**LCP1 Lymphocyte cytosolic protein 1 in Sus scrofa [A0A287ANV7]**

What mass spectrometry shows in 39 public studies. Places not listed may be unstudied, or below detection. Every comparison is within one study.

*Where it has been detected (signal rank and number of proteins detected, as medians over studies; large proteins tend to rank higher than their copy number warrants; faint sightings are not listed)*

• peripheral blood mononuclear cells  no. 3 of 2800 (1 study)
• airway leukocytes  no. 33 of 2400 (1 study)
• lung lower lobe  no. 65 of 3200 (1 study)
• jejunum  no. 80 of 3500 (1 study)
• lung upper lobe  no. 77 of 2900 (1 study)
• jejunum (Sus scrofa domesticus with Porcine epidemic diarrhea virus)  no. 54 of 1300 (1 study)
• proximal colon  no. 97 of 3500 (1 study)
• distal colon  no. 97 of 3200 (1 study)
• duodenum  no. 100 of 3500 (1 study)
• jejunum  no. 66 of 1300 (1 study)
• ileum  no. 120 of 3300 (1 study)
• lung  no. 120 of 2800 (2 studies, 76 to 160)
• cecum  no. 140 of 3500 (1 study)
• lung  no. 180 of 4200 (2 studies, 33 to 320)
• stomach pylorus  no. 160 of 3000 (1 study)
• small intestine submucosa  no. 130 of 1300 (1 study)
• pancreatic ductal organoids  no. 370 of 8300 (1 study)
• stomach fundus  no. 210 of 2400 (1 study)
• endometrium  no. 400 of 5100 (1 study)
• blood plasma  no. 190 of 1000 (1 study)
• vocal fold  no. 240 of 1600 (1 study)
• breast  no. 370 of 2200 (1 study)
• blood serum  no. 210 of 320 (1 study)
• liver  no. 710 of 3700 (2 studies, 640 to 780)
• right atrium  no. 910 of 5200 (1 study)
• left atrium  no. 1000 of 5200 (1 study)
• pancreas  no. 1200 of 6500 (2 studies, 770 to 1600)
• kidney  no. 910 of 3300 (1 study)
• fermented sausage (Sus scrofa with Lactococcus lactis)  no. 710 of 1900 (1 study)
• heart  no. 820 of 2400 (1 study)
• left ventricle  no. 1200 of 5000 (1 study)
• right ventricle  no. 1300 of 5000 (1 study)
• pituitary gland  no. 1600 of 6400 (1 study)
• glomerulus  no. 770 of 1400 (1 study)
• caudate nucleus  no. 1500 of 5100 (1 study)
• granulosa cells  no. 1400 of 3700 (2 studies, 1300 to 1500)
• heart  no. 860 of 1400 (1 study)
• skeletal muscle  no. 1400 of 3000 (1 study)
• sperm  no. 1200 of 1800 (1 study)
• cerebral cortex  no. 2100 of 4600 (1 study)
• longissimus dorsi muscle  no. 2500 of 5100 (1 study)
• anterior pituitary cells  no. 3700 of 6400 (1 study)

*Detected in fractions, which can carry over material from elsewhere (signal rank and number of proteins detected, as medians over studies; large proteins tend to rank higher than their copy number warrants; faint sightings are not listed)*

• seminal plasma, extracellular vesicles  no. 110 of 1500 (4 studies, 26 to 230)
• small intestine, decellularized extracellular matrix  no. 140 of 730 (1 study)
• blood plasma, depleted of abundant proteins  no. 190 of 1100 (1 study)
• liver, cytosol  no. 340 of 1300 (1 study)

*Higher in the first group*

• 6 months vs 0 months old, large-body Lijiang pigs [longissimus dorsi muscle of large-body Lijiang pigs]: 1.5× (n=3)
• 6 months vs 0 months old, small-body Lijiang pigs [longissimus dorsi muscle of small-body Lijiang pigs]: 1.6× (n=3)
• Duchenne muscular dystrophy model (DMD exon 52 deletion) vs wild type [skeletal muscle (tibialis cranialis) of 3.5-month-old pigs]: 4.3× (n=3)